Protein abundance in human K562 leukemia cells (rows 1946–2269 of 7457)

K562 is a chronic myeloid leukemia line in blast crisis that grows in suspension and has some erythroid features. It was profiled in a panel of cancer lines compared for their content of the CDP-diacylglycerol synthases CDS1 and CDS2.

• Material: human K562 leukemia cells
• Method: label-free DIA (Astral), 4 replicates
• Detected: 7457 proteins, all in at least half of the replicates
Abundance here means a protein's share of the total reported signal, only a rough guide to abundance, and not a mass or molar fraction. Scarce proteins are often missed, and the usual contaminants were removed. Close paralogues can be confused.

MECR (Enoyl-[acyl-carrier-protein] reductase, mitochondrial): 63 ppm; AP1S1 (AP-1 complex subunit sigma-1A): 63 ppm; RAB3GAP1 (Rab3 GTPase-activating protein catalytic subunit): 63 ppm; C11orf68 (UPF0696 protein C11orf68): 63 ppm; CBX1 (Chromobox protein homolog 1): 63 ppm; AP3B1 (AP-3 complex subunit beta-1): 63 ppm; RANBP6 (Ran-binding protein 6): 63 ppm; PUS7 (Pseudouridylate synthase 7 homolog): 63 ppm; CSRP1 (Cysteine and glycine-rich protein 1): 63 ppm; NSRP1 (Nuclear speckle splicing regulatory protein 1): 63 ppm; SRI (Sorcin): 63 ppm; SCCPDH (Saccharopine dehydrogenase-like oxidoreductase): 63 ppm; EIF1AD (Probable RNA-binding protein EIF1AD): 63 ppm; FAM114A2 (Protein FAM114A2): 63 ppm; SDHAF3 (Succinate dehydrogenase assembly factor 3, mitochondrial): 63 ppm; MRPS34 (Small ribosomal subunit protein mS34): 63 ppm; RANBP3 (Ran-binding protein 3): 63 ppm; ZNF787 (Zinc finger protein 787): 63 ppm; KIDINS220 (Kinase D-interacting substrate of 220 kDa): 63 ppm; ARID1A (AT-rich interactive domain-containing protein 1A): 62 ppm; NOSIP (Nitric oxide synthase-interacting protein): 62 ppm.
HAX1 (HCLS1-associated protein X-1): 62 ppm; DNM1L (Dynamin-1-like protein): 62 ppm; NELFB (Negative elongation factor B): 62 ppm; BTK (Tyrosine-protein kinase BTK): 62 ppm; ARF6 (ADP-ribosylation factor 6): 62 ppm; EHD2 (EH domain-containing protein 2): 62 ppm; CHAF1B (Chromatin assembly factor 1 subunit B): 62 ppm; PPP1R2/PPP1R2B (Protein phosphatase inhibitor 2): 62 ppm; PPT1 (Palmitoyl-protein thioesterase 1): 62 ppm; AKAP8L (A-kinase anchor protein 8-like): 62 ppm; LARP4 (La-related protein 4): 62 ppm; PMVK (Phosphomevalonate kinase): 62 ppm; AQR (RNA helicase aquarius): 62 ppm; UBXN7 (UBX domain-containing protein 7): 62 ppm; CLTB (Clathrin light chain B): 62 ppm; ACTN2 (Alpha-actinin-2): 62 ppm, seen in 3 of 4; STAU1 (Double-stranded RNA-binding protein Staufen homolog 1): 62 ppm; MCUR1 (Mitochondrial calcium uniporter regulator 1): 62 ppm; TXN2 (Thioredoxin, mitochondrial): 62 ppm; EIF2B4 (Translation initiation factor eIF2B subunit delta): 61 ppm; MRPL47 (Large ribosomal subunit protein uL29m): 61 ppm.
TRPV2 (Transient receptor potential cation channel subfamily V member 2): 61 ppm; PRPS2 (Ribose-phosphate pyrophosphokinase 2): 61 ppm; TUBG1/TUBG2 (Tubulin gamma-1 chain): 61 ppm; NDUFA2 (NADH dehydrogenase [ubiquinone] 1 alpha subcomplex subunit 2): 61 ppm; MPC2 (Mitochondrial pyruvate carrier 2): 61 ppm; MRPL49 (Large ribosomal subunit protein mL49): 61 ppm; SUPV3L1 (ATP-dependent RNA helicase SUPV3L1, mitochondrial): 61 ppm; PDS5A (Sister chromatid cohesion protein PDS5 homolog A): 61 ppm; CALB1 (Calbindin): 61 ppm; CUL5 (Cullin-5): 61 ppm; TRIP6 (Thyroid receptor-interacting protein 6): 61 ppm; USP48 (Ubiquitin carboxyl-terminal hydrolase 48): 61 ppm; RRP15 (RRP15-like protein): 61 ppm; MEMO1 (Protein MEMO1): 61 ppm; CREG1 (Protein CREG1): 61 ppm; F11R (Junctional adhesion molecule A): 61 ppm; UBE2Z (Ubiquitin-conjugating enzyme E2 Z): 61 ppm; ARMC6 (Armadillo repeat-containing protein 6): 61 ppm; SMC6 (Structural maintenance of chromosomes protein 6): 61 ppm; LAMTOR4 (Ragulator complex protein LAMTOR4): 61 ppm; IDH3B (Isocitrate dehydrogenase [NAD] subunit beta, mitochondrial): 61 ppm.
IMP4 (U3 small nucleolar ribonucleoprotein protein IMP4): 61 ppm; CLPP (ATP-dependent Clp protease proteolytic subunit, mitochondrial): 60 ppm; DAD1 (Dolichyl-diphosphooligosaccharide--protein glycosyltransferase subunit DAD1): 60 ppm; TMUB1 (Transmembrane and ubiquitin-like domain-containing protein 1): 60 ppm; SEH1L (Nucleoporin SEH1): 60 ppm; CD2BP2 (CD2 antigen cytoplasmic tail-binding protein 2): 60 ppm; PRRC1 (Protein PRRC1): 60 ppm; ELP3 (Elongator complex protein 3): 60 ppm; SERF2 (Small EDRK-rich factor 2): 60 ppm; AIP (AH receptor-interacting protein): 60 ppm; DOCK11 (Dedicator of cytokinesis protein 11): 60 ppm; DYNLRB2/DYNLRB1 (Dynein light chain roadblock-type 2): 60 ppm; ROCK2 (Rho-associated protein kinase 2): 60 ppm; LSM12 (Protein LSM12): 60 ppm; BLOC1S5 (Biogenesis of lysosome-related organelles complex 1 subunit 5): 60 ppm; PCBD1 (Pterin-4-alpha-carbinolamine dehydratase): 60 ppm; ARMC10 (Armadillo repeat-containing protein 10): 60 ppm; GSK3A (Glycogen synthase kinase-3 alpha): 60 ppm; GMFG (Glia maturation factor gamma): 60 ppm; RELA (Transcription factor p65): 60 ppm; CTNNBL1 (Beta-catenin-like protein 1): 60 ppm.
ACOT9 (Acyl-coenzyme A thioesterase 9, mitochondrial): 60 ppm; DCPS (m7GpppX diphosphatase): 60 ppm; LRRFIP1 (Leucine-rich repeat flightless-interacting protein 1): 60 ppm; DIP2B (Disco-interacting protein 2 homolog B): 60 ppm; RDH11 (Retinol dehydrogenase 11): 60 ppm; PLCB3 (1-phosphatidylinositol 4,5-bisphosphate phosphodiesterase beta-3): 60 ppm; IDE (Insulin-degrading enzyme): 59 ppm; CNOT10 (CCR4-NOT transcription complex subunit 10): 59 ppm; NCALD/HPCAL1/HPCA (Neurocalcin-delta): 59 ppm; XPO6 (Exportin-6): 59 ppm; PARN (Poly(A)-specific ribonuclease PARN): 59 ppm; REXO4 (RNA exonuclease 4): 59 ppm; GNB1L (Guanine nucleotide-binding protein subunit beta-like protein 1): 59 ppm; GMPR (GMP reductase 1): 59 ppm; PRKAR1A (cAMP-dependent protein kinase type I-alpha regulatory subunit): 59 ppm; DNAJA3 (DnaJ homolog subfamily A member 3, mitochondrial): 59 ppm; PRCC (Proline-rich protein PRCC): 59 ppm; CLPX (ATP-dependent clpX-like chaperone, mitochondrial): 59 ppm; SMNDC1 (Survival of motor neuron-related-splicing factor 30): 59 ppm; CCDC43 (Coiled-coil domain-containing protein 43): 59 ppm; MTX2 (Metaxin-2): 59 ppm.
MYO1D (Unconventional myosin-Id): 59 ppm; CCDC25 (Coiled-coil domain-containing protein 25): 59 ppm; CYB5R1 (NADH-cytochrome b5 reductase 1): 58 ppm; AKAP8 (A-kinase anchor protein 8): 58 ppm; CELF2 (CUGBP Elav-like family member 2): 58 ppm; PDLIM7 (PDZ and LIM domain protein 7): 58 ppm; NUP43 (Nucleoporin Nup43): 58 ppm; CSK (Tyrosine-protein kinase CSK): 58 ppm; TSPO (Translocator protein): 58 ppm; ADD1 (Alpha-adducin): 58 ppm; ATP6V0A1 (V-type proton ATPase 116 kDa subunit a 1): 58 ppm; HGH1 (Protein HGH1 homolog): 58 ppm; PRKAG1 (5'-AMP-activated protein kinase subunit gamma-1): 58 ppm; GGPS1 (Geranylgeranyl pyrophosphate synthase): 58 ppm; OGA (Protein O-GlcNAcase): 58 ppm; LRRC40 (Leucine-rich repeat-containing protein 40): 58 ppm; SCP2 (Sterol carrier protein 2): 58 ppm; TATDN1 (Deoxyribonuclease TATDN1): 58 ppm; GATAD2A (Transcriptional repressor p66-alpha): 58 ppm; TXNDC9 (Thioredoxin domain-containing protein 9): 58 ppm; TMEM205 (Transmembrane protein 205): 58 ppm.
PLD3 (5'-3' exonuclease PLD3): 57 ppm; IMPA1 (Inositol monophosphatase 1): 57 ppm; SH3GLB1 (Endophilin-B1): 57 ppm; MRPL55 (Large ribosomal subunit protein mL55): 57 ppm; WBP2 (WW domain-binding protein 2): 57 ppm; MRPS24 (Small ribosomal subunit protein uS3m): 57 ppm; TFB2M (Dimethyladenosine transferase 2, mitochondrial): 57 ppm; CHERP (Calcium homeostasis endoplasmic reticulum protein): 57 ppm; PDCD4 (Programmed cell death protein 4): 57 ppm; MRPS2 (Small ribosomal subunit protein uS2m): 57 ppm; CDK2 (Cyclin-dependent kinase 2): 57 ppm; WDR82 (WD repeat-containing protein 82): 57 ppm; DDX54 (ATP-dependent RNA helicase DDX54): 57 ppm; PAFAH1B2 (Platelet-activating factor acetylhydrolase IB subunit alpha2): 57 ppm; SNRPF (Small nuclear ribonucleoprotein F): 57 ppm; RBM27 (RNA-binding protein 27): 57 ppm; PPP1R7 (Protein phosphatase 1 regulatory subunit 7): 57 ppm; STX4 (Syntaxin-4): 57 ppm; LUC7L3 (Luc7-like protein 3): 57 ppm; THOC7 (THO complex subunit 7): 57 ppm; SDF4 (45 kDa calcium-binding protein): 56 ppm.
KRR1 (KRR1 small subunit processome component homolog): 56 ppm; MRPS18C (Small ribosomal subunit protein bS18m): 56 ppm; ZC3H14 (Zinc finger CCCH domain-containing protein 14): 56 ppm; PAF1 (RNA polymerase II-associated factor 1 homolog): 56 ppm; UBE2G2 (Ubiquitin-conjugating enzyme E2 G2): 56 ppm; QNG1 (Queuosine 5'-phosphate N-glycosylase/hydrolase): 56 ppm; CSNK1A1 (Casein kinase I isoform alpha): 56 ppm; MRPL23 (Large ribosomal subunit protein uL23m): 56 ppm; MRPS15 (Small ribosomal subunit protein uS15m): 56 ppm; MACO1 (Macoilin): 56 ppm; ARFGAP2 (ADP-ribosylation factor GTPase-activating protein 2): 56 ppm; EED (Polycomb protein EED): 56 ppm; UBL5 (Ubiquitin-like protein 5): 56 ppm; ACAD9 (Complex I assembly factor ACAD9, mitochondrial): 56 ppm; MEPCE (7SK snRNA methylphosphate capping enzyme): 56 ppm; PSME3IP1 (PSME3-interacting protein): 56 ppm; NCAPD2 (Condensin complex subunit 1): 56 ppm; COA3 (Cytochrome c oxidase assembly factor 3 homolog, mitochondrial): 56 ppm; ZNF326 (DBIRD complex subunit ZNF326): 56 ppm; LARP4B (La-related protein 4B): 56 ppm; ESYT2 (Extended synaptotagmin-2): 56 ppm.
DPP9 (Dipeptidyl peptidase 9): 56 ppm; TOR1AIP2 (Torsin-1A-interacting protein 2): 56 ppm; RAB5A (Ras-related protein Rab-5A): 56 ppm; MRPL2 (Large ribosomal subunit protein uL2m): 56 ppm; OPLAH (5-oxoprolinase): 56 ppm; GOLIM4 (Golgi integral membrane protein 4): 56 ppm; MTCH1 (Mitochondrial carrier homolog 1): 56 ppm; CTNND1 (Catenin delta-1): 55 ppm; NDUFB3 (NADH dehydrogenase [ubiquinone] 1 beta subcomplex subunit 3): 55 ppm; GYG1 (Glycogenin-1): 55 ppm; PIN4 (Peptidyl-prolyl cis-trans isomerase NIMA-interacting 4): 55 ppm; PPP4C (Serine/threonine-protein phosphatase 4 catalytic subunit): 55 ppm; NOL6 (Nucleolar protein 6): 55 ppm; NELFCD (Negative elongation factor C/D): 55 ppm; MRPL21 (Large ribosomal subunit protein bL21m): 55 ppm; IQGAP2 (Ras GTPase-activating-like protein IQGAP2): 55 ppm; IDI1 (Isopentenyl-diphosphate Delta-isomerase 1): 55 ppm; DCTN3 (Dynactin subunit 3): 55 ppm; LIMA1 (LIM domain and actin-binding protein 1): 55 ppm; HSDL2 (Hydroxysteroid dehydrogenase-like protein 2): 55 ppm; MAPK3 (Mitogen-activated protein kinase 3): 55 ppm.
TMEM41A (Transmembrane protein 41A): 55 ppm; DIS3 (Exosome complex exonuclease RRP44): 55 ppm; DHX16 (Pre-mRNA-splicing factor ATP-dependent RNA helicase DHX16): 55 ppm; UBE2O ((E3-independent) E2 ubiquitin-conjugating enzyme): 55 ppm; GTF3C5 (General transcription factor 3C polypeptide 5): 55 ppm; NUP160 (Nuclear pore complex protein Nup160): 55 ppm; NLE1 (Notchless protein homolog 1): 55 ppm; PDS5B (Sister chromatid cohesion protein PDS5 homolog B): 55 ppm; DDX56 (Probable ATP-dependent RNA helicase DDX56): 54 ppm; RAMAC/RAMACL (RNA guanine-N7 methyltransferase activating subunit): 54 ppm; MRPS14 (Small ribosomal subunit protein uS14m): 54 ppm; AKT1S1 (Proline-rich AKT1 substrate 1): 54 ppm; LARS2 (Leucine--tRNA ligase, mitochondrial): 54 ppm; ARPP19 (cAMP-regulated phosphoprotein 19): 54 ppm; CD55 (Complement decay-accelerating factor): 54 ppm; MRPL45 (Large ribosomal subunit protein mL45): 54 ppm; NUBP1 (Cytosolic Fe-S cluster assembly factor NUBP1): 54 ppm; SUN2 (SUN domain-containing protein 2): 54 ppm; POP1 (Ribonucleases P/MRP protein subunit POP1): 54 ppm; BSDC1 (BSD domain-containing protein 1): 54 ppm; NDUFS4 (NADH dehydrogenase [ubiquinone] iron-sulfur protein 4, mitochondrial): 54 ppm.
KIFC1 (Kinesin-like protein KIFC1): 54 ppm; SPAG5 (Sperm-associated antigen 5): 54 ppm; THOC5 (THO complex subunit 5): 54 ppm; ANKMY2 (Ankyrin repeat and MYND domain-containing protein 2): 54 ppm; PFN3 (Profilin-3): 54 ppm; SLX9 (Ribosome biogenesis protein SLX9 homolog): 54 ppm; GALNT11 (Polypeptide N-acetylgalactosaminyltransferase 11): 54 ppm; NBAS (NBAS subunit of NRZ tethering complex): 54 ppm; GNL1 (Guanine nucleotide-binding protein-like 1): 54 ppm; ENO2 (Gamma-enolase): 54 ppm; SLC38A5 (Sodium-coupled neutral amino acid transporter 5): 54 ppm; VKORC1 (Vitamin K epoxide reductase complex subunit 1): 54 ppm; HNRNPCL1/HNRNPCL3/HNRNPCL4 (Heterogeneous nuclear ribonucleoprotein C-like 1): 54 ppm, seen in 3 of 4; POLR2C (DNA-directed RNA polymerase II subunit RPB3): 54 ppm; HP1BP3 (Heterochromatin protein 1-binding protein 3): 54 ppm; CHCHD4 (Mitochondrial intermembrane space import and assembly protein 40): 54 ppm; FAM136A (Protein FAM136A): 54 ppm; NRBP1 (Nuclear receptor-binding protein): 53 ppm; PPIE (Peptidyl-prolyl cis-trans isomerase E): 53 ppm; CPPED1 (Serine/threonine-protein phosphatase CPPED1): 53 ppm; NUCKS1 (Nuclear ubiquitous casein and cyclin-dependent kinase substrate 1): 53 ppm.
XPNPEP1 (Xaa-Pro aminopeptidase 1): 53 ppm; SRP19 (Signal recognition particle 19 kDa protein): 53 ppm; FAHD1 (Oxaloacetate tautomerase FAHD1, mitochondrial): 53 ppm; CEP170 (Centrosomal protein of 170 kDa): 53 ppm; GFM2 (Ribosome-releasing factor 2, mitochondrial): 53 ppm; FUNDC2 (FUN14 domain-containing protein 2): 53 ppm; POLR1D (DNA-directed RNA polymerases I and III subunit RPAC2): 53 ppm; GOLGA2 (Golgin subfamily A member 2): 53 ppm; TACC3 (Transforming acidic coiled-coil-containing protein 3): 53 ppm; RBM12B (RNA-binding protein 12B): 53 ppm; PLPBP (Pyridoxal phosphate homeostasis protein): 53 ppm; APIP (Methylthioribulose-1-phosphate dehydratase): 53 ppm; RTF1 (RNA polymerase-associated protein RTF1 homolog): 53 ppm; MLEC (Malectin): 53 ppm; CUL2 (Cullin-2): 53 ppm; MRPL41 (Large ribosomal subunit protein mL41): 53 ppm; TPD52L1 (Tumor protein D53): 53 ppm; MRPL40 (Large ribosomal subunit protein mL40): 53 ppm; GNL3L (Guanine nucleotide-binding protein-like 3-like protein): 53 ppm; ITGA5 (Integrin alpha-5): 53 ppm; GABPA (GA-binding protein alpha chain): 53 ppm.
TTI1 (TELO2-interacting protein 1 homolog): 53 ppm; ATXN2 (Ataxin-2): 53 ppm; ICAM2 (Intercellular adhesion molecule 2): 53 ppm; FIS1 (Mitochondrial fission 1 protein): 53 ppm; ARL3 (ADP-ribosylation factor-like protein 3): 53 ppm; NUP58 (Nucleoporin p58/p45): 52 ppm; PPIL2 (RING-type E3 ubiquitin-protein ligase PPIL2): 52 ppm; MRPL18 (Large ribosomal subunit protein uL18m): 52 ppm; RB1 (Retinoblastoma-associated protein): 52 ppm; RRBP1 (Ribosome-binding protein 1): 52 ppm; ACYP1 (Acylphosphatase-1): 52 ppm; FAM98A (Protein FAM98A): 52 ppm; STAT5B (Signal transducer and activator of transcription 5B): 52 ppm; NOSTRIN (Nostrin): 52 ppm; PKP3 (Plakophilin-3): 52 ppm; RBM15 (RNA-binding protein 15): 52 ppm; HEXA (Beta-hexosaminidase subunit alpha): 52 ppm; CTNNA1 (Catenin alpha-1): 52 ppm; RNF113A (E3 ubiquitin-protein ligase RNF113A): 52 ppm; SKIC8 (Superkiller complex protein 8): 52 ppm; IWS1 (Protein IWS1 homolog): 52 ppm.
POLR2H (DNA-directed RNA polymerases I, II, and III subunit RPABC3): 52 ppm; PAPSS1 (Bifunctional 3'-phosphoadenosine 5'-phosphosulfate synthase 1): 52 ppm; WAPL (Wings apart-like protein homolog): 52 ppm; CPSF2 (Cleavage and polyadenylation specificity factor subunit 2): 52 ppm; PREB (Guanine nucleotide-exchange factor SEC12): 52 ppm; DYNLT1 (Dynein light chain Tctex-type 1): 52 ppm; MAP1A (Microtubule-associated protein 1A): 52 ppm; MTOR (Serine/threonine-protein kinase mTOR): 52 ppm; XAB2 (Pre-mRNA-splicing factor SYF1): 52 ppm; APOBEC3B/APOBEC3A (DNA dC->dU-editing enzyme APOBEC-3B): 52 ppm; RIF1 (Telomere-associated protein RIF1): 52 ppm; ACOX1 (Peroxisomal acyl-coenzyme A oxidase 1): 52 ppm; ZC3H11A (Zinc finger CCCH domain-containing protein 11A): 52 ppm; SLC30A9 (Proton-coupled zinc antiporter SLC30A9, mitochondrial): 52 ppm; NAA25 (N-alpha-acetyltransferase 25, NatB auxiliary subunit): 52 ppm; TOP3B (DNA topoisomerase 3-beta-1): 52 ppm; KATNB1 (Katanin p80 WD40 repeat-containing subunit B1): 51 ppm; MIX23 (Protein MIX23): 51 ppm; NSUN4 (5-cytosine rRNA methyltransferase NSUN4): 51 ppm; WDR74 (WD repeat-containing protein 74): 51 ppm; PPP2R5D (Serine/threonine-protein phosphatase 2A 56 kDa regulatory subunit delta isoform): 51 ppm.
DCUN1D5 (DCN1-like protein 5): 51 ppm; DDX10 (Probable ATP-dependent RNA helicase DDX10): 51 ppm; FCF1 (rRNA-processing protein FCF1 homolog): 51 ppm; NPC2 (NPC intracellular cholesterol transporter 2): 51 ppm; NDUFA9 (NADH dehydrogenase [ubiquinone] 1 alpha subcomplex subunit 9, mitochondrial): 51 ppm; EMC2 (ER membrane protein complex subunit 2): 51 ppm; SLC25A22 (Mitochondrial glutamate carrier 1): 51 ppm; ZW10 (Centromere/kinetochore protein zw10 homolog): 51 ppm; MRPL3 (Large ribosomal subunit protein uL3m): 51 ppm; RENBP (N-acylglucosamine 2-epimerase): 51 ppm; XPOT (Exportin-T): 51 ppm; CWC22 (Pre-mRNA-splicing factor CWC22 homolog): 51 ppm; ARL2 (ADP-ribosylation factor-like protein 2): 51 ppm; ENY2 (Transcription and mRNA export factor ENY2): 51 ppm; TIA1 (Cytotoxic granule associated RNA binding protein TIA1): 51 ppm; PPP6R1 (Serine/threonine-protein phosphatase 6 regulatory subunit 1): 51 ppm; GPKOW (G-patch domain and KOW motifs-containing protein): 51 ppm; DNAJC1 (DnaJ homolog subfamily C member 1): 51 ppm; AUP1 (Lipid droplet-regulating VLDL assembly factor AUP1): 51 ppm; NOMO1/NOMO2 (BOS complex subunit NOMO1): 51 ppm; CDAN1 (Codanin-1): 51 ppm.
DNTTIP2 (Deoxynucleotidyltransferase terminal-interacting protein 2): 51 ppm; CRK (Adapter molecule crk): 51 ppm; PRKCI (Protein kinase C iota type): 51 ppm; YIPF4 (Protein YIPF4): 51 ppm; CLN6 (Ceroid-lipofuscinosis neuronal protein 6): 51 ppm; DOCK8 (Dedicator of cytokinesis protein 8): 51 ppm; EXOSC3 (Exosome complex component RRP40): 51 ppm; PRRC2C (Protein PRRC2C): 50 ppm; CFAP20 (Cilia- and flagella-associated protein 20): 50 ppm.